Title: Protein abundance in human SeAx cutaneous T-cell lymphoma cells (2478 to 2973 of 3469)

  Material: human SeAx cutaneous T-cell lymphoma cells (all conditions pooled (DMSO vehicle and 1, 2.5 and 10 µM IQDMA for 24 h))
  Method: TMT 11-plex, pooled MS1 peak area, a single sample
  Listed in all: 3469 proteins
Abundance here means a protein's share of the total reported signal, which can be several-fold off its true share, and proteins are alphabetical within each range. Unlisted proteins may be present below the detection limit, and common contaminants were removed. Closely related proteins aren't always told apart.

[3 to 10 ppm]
  AACS [Q86V21]
  AAK1 [Q2M2I8]
  ABCA13 [Q86UQ4]
  ABCB10 [Q9NRK6]
  ABCC1 [P33527]
  ABHD12 [Q8N2K0]
  ABRAXAS2 [Q15018]
  ACAP2 [Q15057]
  ACO1 [P21399]
  ACOT8 [O14734]
  ACOX1 [Q15067]
  ACP2 [P11117]
  ACTN2 [P35609]
  ACTR1B [P42025]
  ACYP2 [P14621]
  ADI1 [Q9BV57]
  ADPRH [P54922]
  AFG2B [Q9BVQ7]
  AFTPH [Q6ULP2]
  AGFG2 [O95081]
  AKAP1 [Q92667]
  ALDH6A1 [Q02252]
  ALG5 [Q9Y673]
  ALKBH5 [Q6P6C2]
  AP1S1 [P61966]
  ARFIP1 [P53367]
  ARHGAP15 [Q53QZ3]
  ARHGEF18 [Q6ZSZ5]
  ARHGEF7 [Q14155]
  ARID3B [Q8IVW6]
  ARL2 [P36404]
  ARL8A [Q96BM9]
  ASL [P04424]
  ASPH [Q12797]
  ATAD1 [Q8NBU5]
  ATAD3B [Q5T9A4]
  ATE1 [O95260]
  ATF7IP [Q6VMQ6]
  ATP13A1 [Q9HD20]
  ATP6AP1 [Q15904]
  ATP6V1F [Q16864]
  AUH [Q13825]
  BAG4 [O95429]
  BLOC1S2 [Q6QNY1]
  BOD1L1 [Q8NFC6]
  BOLA3 [Q53S33]
  BPNT2 [Q9NX62]
  BRCC3 [P46736]
  BRK1 [Q8WUW1]
  BUB1B [O60566]
  C12orf57 [Q99622]
  C17orf75 [Q9HAS0]
  C2CD5 [Q86YS7]
  C8orf33 [Q9H7E9]
  CALCOCO2 [Q13137]
  CAMK2G [Q13555]
  CARNMT1 [Q8N4J0]
  CARS2 [Q9HA77]
  CBX8 [Q9HC52]
  CC2D1A [Q6P1N0]
  CCDC22 [O60826]
  CCDC43 [Q96MW1]
  CCDC47 [Q96A33]
  CCDC50 [Q8IVM0]
  CCNB1 [P14635]
  CCNDBP1 [O95273]
  CDC27 [P30260]
  CDK13 [Q14004]
  CDKAL1 [Q5VV42]
  CDKN2AIP [Q9NXV6]
  CEP43 [O95684]
  CERT1 [Q9Y5P4]
  CETN2 [P41208]
  CFDP1 [Q9UEE9]
  CHAF1A [Q13111]
  CHD1 [O14646]
  CHD1L [Q86WJ1]
  CHD7 [Q9P2D1]
  CHID1 [Q9BWS9]
  CHMP2B [Q9UQN3]
  CHMP7 [Q8WUX9]
  CHTOP [Q9Y3Y2]
  CHUK [O15111]
  CIAO1 [O76071]
  CLASP2 [O75122]
  CLIC2 [O15247]
  CLK3 [P49761]
  CLU [P10909]
  CNOT10 [Q9H9A5]
  CNOT11 [Q9UKZ1]
  COA7 [Q96BR5]
  COG7 [P83436]
  COX7A2L [O14548]
  CPSF1 [Q10570]
  CROCC2 [H7BZ55]
  CRYBG1 [Q9Y4K1]
  CSNK1A1 [P48729]
  CUL2 [Q13617]
  CWF19L1 [Q69YN2]
  CYFIP2 [Q96F07]
  CYTH1 [Q15438]
  DAPK1 [P53355]
  DBN1 [Q16643]
  DCUN1D1 [Q96GG9]
  DDAH2 [O95865]
  DDB2 [Q92466]
  DDI2 [Q5TDH0]
  DDX19A [Q9NUU7]
  DDX19B [Q9UMR2]
  DDX51 [Q8N8A6]
  DDX60 [Q8IY21]
  DFFA [O00273]
  DGUOK [Q16854]
  DHX37 [Q8IY37]
  DHX38 [Q92620]
  DIDO1 [Q9BTC0]
  DLG1 [Q12959]
  DLGAP4 [Q9Y2H0]
  DMD [P11532]
  DNAAF5 [Q86Y56]
  DNAJC10 [Q8IXB1]
  DNAJC21 [Q5F1R6]
  DNAJC3 [Q13217]
  DOCK10 [Q96BY6]
  DPH2 [Q9BQC3]
  DTD1 [Q8TEA8]
  DTX3L [Q8TDB6]
  DUS3L [Q96G46]
  DVL2 [O14641]
  DYNC1LI2 [O43237]
  DYRK1A [Q13627]
  DYRK1B [Q9Y463]
  EBP [Q15125]
  ECD [O95905]
  ECE1 [P42892]
  EEFSEC [P57772]
  EHBP1L1 [Q8N3D4]
  EHHADH [Q08426]
  EHMT2 [Q96KQ7]
  EIF4E2 [O60573]
  ELL2 [O00472]
  ELP3 [Q9H9T3]
  ERCC6L [Q2NKX8]
  ERMP1 [Q7Z2K6]
  EXOC2 [Q96KP1]
  EXOC5 [O00471]
  EXOC7 [Q9UPT5]
  EXOSC6 [Q5RKV6]
  EXOSC8 [Q96B26]
  FAM136A [Q96C01]
  FAM91A1 [Q658Y4]
  FANCD2 [Q9BXW9]
  FARS2 [O95363]
  FLNC [Q14315]
  FMR1 [Q06787]
  FSCN1 [Q16658]
  FUBP3 [Q96I24]
  FXN [Q16595]
  GALE [Q14376]
  GALK1 [P51570]
  GALNT7 [Q86SF2]
  GAPDHS [O14556]
  GATAD2A [Q86YP4]
  GCA [P28676]
  GINS3 [Q9BRX5]
  GLMN [Q92990]
  GMEB1 [Q9Y692]
  GMFB [P60983]
  GNE [Q9Y223]
  GNPDA1 [P46926]
  GOLM1 [Q8NBJ4]
  GRIPAP1 [Q4V328]
  GSDMD [P57764]
  GSK3B [P49841]
  GSS [P48637]
  GTF2A1 [P52655]
  GTF2A2 [P52657]
  GTF2B [Q00403]
  GTF3C3 [Q9Y5Q9]
  GUK1 [Q16774]
  H1-3 [P16402]
  H3-3A [P84243]
  HARS2 [P49590]
  HAUS4 [Q9H6D7]
  HAUS8 [Q9BT25]
  HECTD1 [Q9ULT8]
  HELLS [Q9NRZ9]
  HERC4 [Q5GLZ8]
  HGS [O14964]
  HIRIP3 [Q9BW71]
  HK2 [P52789]
  HLA-DMB [P28068]
  HLA-DQB1 [P01920]
  HLA-DQB2 [P05538]
  HMG20A [Q9NP66]
  HMGCL [P35914]
  HSF1 [Q00613]
  HSP90AA2P [Q14568]
  HSPA14 [Q0VDF9]
  ICAM2 [P13598]
  IFIT3 [O14879]
  IFT25 [Q9Y547]
  ILK [Q13418]
  INTS1 [Q8N201]
  INTS11 [Q5TA45]
  INTS13 [Q9NVM9]
  INTS14 [Q96SY0]
  INTS9 [Q9NV88]
  IPO11 [Q9UI26]
  IQGAP2 [Q13576]
  IRF2BP1 [Q8IU81]
  IRGQ [Q8WZA9]
  ISCU [Q9H1K1]
  IST1 [P53990]
  ITGA4 [P13612]
  IVD [P26440]
  JAK3 [P52333]
  JPT1 [Q9UK76]
  KIF13B [Q9NQT8]
  KIF14 [Q15058]
  KIFC1 [Q9BW19]
  KNSTRN [Q9Y448]
  LANCL2 [Q9NS86]
  LCLAT1 [Q6UWP7]
  LIMS1 [P48059]
  LSM14B [Q9BX40]
  LSS [P48449]
  LTV1 [Q96GA3]
  LYRM4 [Q9HD34]
  MAGT1 [Q9H0U3]
  MAK16 [Q9BXY0]
  MAN1A1 [P33908]
  MAP7D1 [Q3KQU3]
  MAPK3 [P27361]
  MAPK9 [P45984]
  MAPKAPK3 [Q16644]
  MAU2 [Q9Y6X3]
  MBD2 [Q9UBB5]
  MCRIP1 [C9JLW8]
  MECR [Q9BV79]
  MED1 [Q15648]
  MED23 [Q9ULK4]
  METTL1 [Q9UBP6]
  METTL14 [Q9HCE5]
  METTL3 [Q86U44]
  MFGE8 [Q08431]
  MIA3 [Q5JRA6]
  MIER1 [Q8N108]
  MIS12 [Q9H081]
  MIX23 [Q4VC31]
  MMTAG2 [Q9BU76]
  MPST [P25325]
  MRFAP1 [Q9Y605]
  MRI1 [Q9BV20]
  MRPL10 [Q7Z7H8]
  MRPL14 [Q6P1L8]
  MRPL16 [Q9NX20]
  MRPL17 [Q9NRX2]
  MRPL2 [Q5T653]
  MRPL21 [Q7Z2W9]
  MRPL23 [Q16540]
  MRPL45 [Q9BRJ2]
  MRPL53 [Q96EL3]
  MRPL55 [Q7Z7F7]
  MRPL58 [Q14197]
  MRPS11 [P82912]
  MRPS15 [P82914]
  MRPS18B [Q9Y676]
  MSTO1 [Q9BUK6]
  MTA1 [Q13330]
  MTMR1 [Q13613]
  MTPAP [Q9NVV4]
  MVD [P53602]
  MYH2 [Q9UKX2]
  MYO1E [Q12965]
  MYO5A [Q9Y4I1]
  NAF1 [Q96HR8]
  NAGA [P17050]
  NAPG [Q99747]
  NCBP2 [P52298]
  NCBP3 [Q53F19]
  NCDN [Q9UBB6]
  NCK1 [P16333]
  NCOR2 [Q9Y618]
  NDUFA11 [Q86Y39]
  NEMF [O60524]
  NF1 [P21359]
  NFIC [P08651]
  NGDN [Q8NEJ9]
  NHLRC2 [Q8NBF2]
  NME7 [Q9Y5B8]
  NMT2 [O60551]
  NOTCH2 [Q04721]
  NQO1 [P15559]
  NRF1 [Q16656]
  NSMCE2 [Q96MF7]
  NSRP1 [Q9H0G5]
  NSUN5 [Q96P11]
  NT5DC3 [Q86UY8]
  NT5E [P21589]
  NTPCR [Q9BSD7]
  NUP188 [Q5SRE5]
  NUP214 [P35658]
  NUP35 [Q8NFH5]
  NUP37 [Q8NFH4]
  NUP43 [Q8NFH3]
  NUP58 [Q9BVL2]
  NUP85 [Q9BW27]
  ORC2 [Q13416]
  OSBPL9 [Q96SU4]
  OTUD6B [Q8N6M0]
  OXA1L [Q15070]
  PALM2AKAP2 [Q9Y2D5]
  PANK4 [Q9NVE7]
  PARP9 [Q8IXQ6]
  PARVB [Q9HBI1]
  PAXBP1 [Q9Y5B6]
  PAXX [Q9BUH6]
  PC [P11498]
  PCID2 [Q5JVF3]
  PDHX [O00330]
  PDPK1 [O15530]
  PDPK2P [Q6A1A2]
  PEF1 [Q9UBV8]
  PELO [Q9BRX2]
  PEX16 [Q9Y5Y5]
  PEX3 [P56589]
  PGGT1B [P53609]
  PHAX [Q9H814]
  PIK3R4 [Q99570]
  PIP5K1A [Q99755]
  PITPNA [Q00169]
  PLRG1 [O43660]
  PNISR [Q8TF01]
  PNPLA6 [Q8IY17]
  POLA2 [Q14181]
  POLD3 [Q15054]
  POLR1A [O95602]
  POLR1G [O15446]
  POLR3C [Q9BUI4]
  POTEI [P0CG38]
  PPCS [Q9HAB8]
  PPFIA1 [Q13136]
  PPIL4 [Q8WUA2]
  PPP1CC [P36873]
  PPP1R10 [Q96QC0]
  PPP1R9B [Q96SB3]
  PPP2R1B [P30154]
  PPP2R5D [Q14738]
  PPP4R3A [Q6IN85]
  PREB [Q9HCU5]
  PRIM2 [P49643]
  PRPSAP1 [Q14558]
  PRUNE1 [Q86TP1]
  PSMG2 [Q969U7]
  PUM1 [Q14671]
  PUM2 [Q8TB72]
  PWP1 [Q13610]
  PXN [P49023]
  PYM1 [Q9BRP8]
  Uncharacterized protein FLJ45252 (Q6ZSR9)
  QDPR [P09417]
  QKI [Q96PU8]
  QTRT2 [Q9H974]
  RAB11B [Q15907]
  RAB1B [Q9H0U4]
  RAB39B [Q96DA2]
  RABEP1 [Q15276]
  RABL3 [Q5HYI8]
  RABL6 [Q3YEC7]
  RALA [P11233]
  RANBP9 [Q96S59]
  RASGRP4 [Q8TDF6]
  RB1 [P06400]
  RBBP6 [Q7Z6E9]
  RBM5 [P52756]
  RCC1L [Q96I51]
  RDX [P35241]
  RELB [Q01201]
  RFC1 [P35251]
  RGS14 [O43566]
  RHEB [Q15382]
  RNF2 [Q99496]
  RNMT [O43148]
  RPL36AL [Q969Q0]
  RSBN1L [Q6PCB5]
  RSRC2 [Q7L4I2]
  RXRB [P28702]
  SAAL1 [Q96ER3]
  SARS2 [Q9NP81]
  SBNO1 [A3KN83]
  SCAF8 [Q9UPN6]
  SCOC [Q9UIL1]
  SCPEP1 [Q9HB40]
  SDCBP [O00560]
  SEC11C [Q9BY50]
  SEC16A [O15027]
  SEL1L [Q9UBV2]
  SENP3 [Q9H4L4]
  SEPTIN10 [Q9P0V9]
  SEPTIN9 [Q9UHD8]
  SETD3 [Q86TU7]
  SH3GLB1 [Q9Y371]
  SLC25A12 [O75746]
  SLC25A13 [Q9UJS0]
  SLC25A24 [Q6NUK1]
  SLC35A4 [L0R6Q1]
  SLK [Q9H2G2]
  SMAD9 [O15198]
  SMARCA4 [P51532]
  SMC6 [Q96SB8]
  SMYD3 [Q9H7B4]
  SNX18 [Q96RF0]
  SP100 [P23497]
  SRBD1 [Q8N5C6]
  STAG2 [Q8N3U4]
  STAM [Q92783]
  STARD9 [Q9P2P6]
  STEEP1 [Q9H5V9]
  STT3A [P46977]
  STX6 [O43752]
  STXBP3 [O00186]
  TAB1 [Q15750]
  TANK [Q92844]
  TAX1BP1 [Q86VP1]
  TBC1D15 [Q8TC07]
  TBL2 [Q9Y4P3]
  TBP [P20226]
  TERF2 [Q15554]
  TEX10 [Q9NXF1]
  TGOLN2 [O43493]
  TIMELESS [Q9UNS1]
  TIMM23 [O14925]
  TMA16 [Q96EY4]
  TMED8 [Q6PL24]
  TMEM167B [Q9NRX6]
  TMEM192 [Q8IY95]
  TMF1 [P82094]
  TNIK [Q9UKE5]
  TOE1 [Q96GM8]
  TOLLIP [Q9H0E2]
  TOR1A [O14656]
  TPRKB [Q9Y3C4]
  TRAF1 [Q13077]
  TRIM33 [Q9UPN9]
  TRIO [O75962]
  TRIP4 [Q15650]
  TRMT1 [Q9NXH9]
  TRMT1L [Q7Z2T5]
  TRMT2A [Q8IZ69]
  TRMT6 [Q9UJA5]
  TRPV2 [Q9Y5S1]
  TRUB1 [Q8WWH5]
  TSTD1 [Q8NFU3]
  TTYH3 [Q9C0H2]
  TUBA8 [Q9NY65]
  TUBAL3 [A6NHL2]
  TUBB3 [Q13509]
  TUBB4A [P04350]
  TUBGCP2 [Q9BSJ2]
  UBAC1 [Q9BSL1]
  UBE2E1 [P51965]
  UBE2S [Q16763]
  UBL5 [Q9BZL1]
  UBR5 [O95071]
  UBXN4 [Q92575]
  UIMC1 [Q96RL1]
  UQCC1 [Q9NVA1]
  UQCC2 [Q9BRT2]
  URB1 [O60287]
  USP11 [P51784]
  USP13 [Q92995]
  USP34 [Q70CQ2]
  USP47 [Q96K76]
  VAC14 [Q08AM6]
  VAMP8 [Q9BV40]
  VCPIP1 [Q96JH7]
  VPS16 [Q9H269]
  VPS26A [O75436]
  WAPL [Q7Z5K2]
  WASF2 [Q9Y6W5]
  WASH2P [Q6VEQ5]
  WASH3P [C4AMC7]
  WASHC1 [A8K0Z3]
  WBP4 [O75554]
  WDR41 [Q9HAD4]
  WDR55 [Q9H6Y2]
  YME1L1 [Q96TA2]
  ZC3H14 [Q6PJT7]
  ZC3H4 [Q9UPT8]
  ZNF512 [Q96ME7]
  ZNG1A [Q9BRT8]
  ZNG1B [Q8IUF1]
  ZNG1C [Q5JTY5]
  ZNG1E [Q5RIA9]
  ZW10 [O43264]